# Oryza sativa Os05g0188500, Os05g0188500 protein

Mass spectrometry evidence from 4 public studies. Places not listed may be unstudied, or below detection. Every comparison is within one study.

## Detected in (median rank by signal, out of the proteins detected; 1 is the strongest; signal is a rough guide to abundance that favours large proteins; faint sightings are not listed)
- shoot; #2100 of 4300 (1 study)
- shoot (Oryza sativa with Rhizoctonia solani); #2300 of 4300 (1 study)
- leaf; #4100 of 7500 (3 studies, 1600 to 4700)
- seed; #3900 of 6000 (1 study)